# HIPL1 protein, putative, expressed (LOC_Os12g44230), Oryza sativa

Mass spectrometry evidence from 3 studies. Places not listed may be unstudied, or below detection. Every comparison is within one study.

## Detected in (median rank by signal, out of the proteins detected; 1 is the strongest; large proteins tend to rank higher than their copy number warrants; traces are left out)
• leaf (Oryza sativa with Magnaporthe oryzae)  #610 of 2300 (1 study)
• seedling  #1100 of 4200 (1 study)
• shoot (Oryza sativa with Rhizoctonia solani)  #2000 of 4300 (1 study)
• shoot  #2400 of 4300 (1 study)

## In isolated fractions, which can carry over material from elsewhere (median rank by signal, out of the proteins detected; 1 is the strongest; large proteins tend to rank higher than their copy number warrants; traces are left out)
• shoot, extracellular vesicles (Oryza sativa with Rhizoctonia solani)  #500 of 3300 (1 study)
• shoot, extracellular vesicles  #660 of 3900 (1 study)